== Large ribosomal subunit protein uL22 (rplV), Staphylococcus aureus [Q2FW11] ==

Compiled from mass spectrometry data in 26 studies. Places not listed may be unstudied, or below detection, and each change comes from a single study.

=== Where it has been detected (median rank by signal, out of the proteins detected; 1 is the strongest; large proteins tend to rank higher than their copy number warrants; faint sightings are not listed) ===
cultured cells	no. 62 of 1300 (21 studies, middle half 27 to 160)

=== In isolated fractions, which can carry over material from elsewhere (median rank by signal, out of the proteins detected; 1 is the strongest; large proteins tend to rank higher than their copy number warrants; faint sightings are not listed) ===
cultured cells, cell surface	no. 45 of 560 (3 studies, 15 to 65)
cultured cells, cytoplasm	no. 84 of 730 (1 study)
cultured cells, culture medium	no. 110 of 590 (3 studies, 45 to 120)

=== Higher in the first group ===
monensin-resistant mutant 2 vs susceptible parent strain [Staphylococcus aureus USA300 JE2 strains grown in Mueller-Hinton broth]: 1.4-fold (n=2)
monensin-resistant mutant 4 vs susceptible parent strain [Staphylococcus aureus USA300 JE2 strains grown in Mueller-Hinton broth]: 1.4-fold (n=2)

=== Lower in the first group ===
stp deletion vs wild type [Staphylococcus aureus cultures exposed to acidic DMEM]: 1.7-fold (n=4)
A549 cell infection environment vs TSB medium [ciprofloxacin-resistant Staphylococcus aureus (strain NCTC 8325 background)]: 1.5-fold (n=3)
cefazolin (16 µg/mL) vs untreated [Staphylococcus aureus USA300 JE2 cultures in BHI broth]: 1.6-fold (n=3)
growth on bovine serum vs growth on BHI [Staphylococcus aureus JE2 (MRSA) cultures grown on agar]: 2.1-fold (n=5)
growth in milk vs growth on BHI [Staphylococcus aureus JE2 (MRSA) cultures grown on agar]: 1.7-fold (n=5)